Uba1, E1 ubiquitin-activating enzyme in Drosophila melanogaster

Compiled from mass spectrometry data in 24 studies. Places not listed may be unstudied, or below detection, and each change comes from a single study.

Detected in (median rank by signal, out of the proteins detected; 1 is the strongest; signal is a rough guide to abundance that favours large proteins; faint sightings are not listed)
S2R+ cells	no. 12 of 4200 (1 study)
S2 cells (Drosophila melanogaster with Cricket paralysis virus)	no. 29 of 1400 (1 study)
S2 cells	no. 33 of 1400 (1 study)
embryo	no. 56 of 1600 (1 study)
testis	no. 160 of 5700 (1 study)
trachea	no. 100 of 700 (1 study)
head	no. 300 of 5300 (3 studies, 200 to 550)
prepupa	no. 350 of 6900 (1 study)
midgut	no. 230 of 1400 (3 studies, 150 to 310)
flight muscle	no. 330 of 2200 (1 study)
whole body	no. 440 of 3100 (3 studies, 190 to 830)
larva	no. 570 of 5100 (2 studies, 520 to 620)
male accessory gland	no. 500 of 1500 (1 study)

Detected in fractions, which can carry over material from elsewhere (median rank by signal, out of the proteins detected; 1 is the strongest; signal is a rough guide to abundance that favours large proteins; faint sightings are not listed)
L2-4 cells, cytoplasm	no. 150 of 3300 (1 study)
L2-4 cells, membranes	no. 220 of 3900 (1 study)
brain, mitochondria	no. 160 of 2000 (1 study)
L2-4 cells, soluble nuclear extract	no. 320 of 3800 (1 study)
L2-4 cells, chromatin	no. 330 of 3400 (1 study)
embryo, nuclear matrix	no. 250 of 1300 (1 study)
Kc167 cells, nucleus	no. 460 of 3600 (1 study)
L2-4 cells, final pellet	no. 840 of 3300 (1 study)

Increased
P. entomophila infection (6 h) vs uninfected, in dissected guts of adult male Drosophila melanogaster: 2.3× (n=5)
P. entomophila infection (16 h) vs uninfected, in dissected guts of adult male Drosophila melanogaster: 2.6× (n=5)
P. entomophila infection (16 h) vs uninfected, in dissected guts of adult female Drosophila melanogaster: 4.3× (n=5)
salm knockdown vs wild type, in indirect flight muscles of adult Drosophila melanogaster: 1.5× (n=2)

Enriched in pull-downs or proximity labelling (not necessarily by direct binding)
cytosolic V5-TurboID vs lacZ without TurboID, in NeutrAvidin pull-downs of biotinylated proteins from fat body of Drosophila melanogaster larvae 6 h after wing imaginal disc ablation: 13× (n=3)
cytosolic V5-TurboID vs lacZ without TurboID, in NeutrAvidin pull-downs of biotinylated proteins from fat body of non-ablated Drosophila melanogaster larvae, sampled at the 0 h time point: 10× (n=3)
Flag-Blanks pull-down vs untagged parental cells, in anti-FLAG pull-downs from Drosophila melanogaster S2 cells: quantified only in Flag-Blanks (n=3)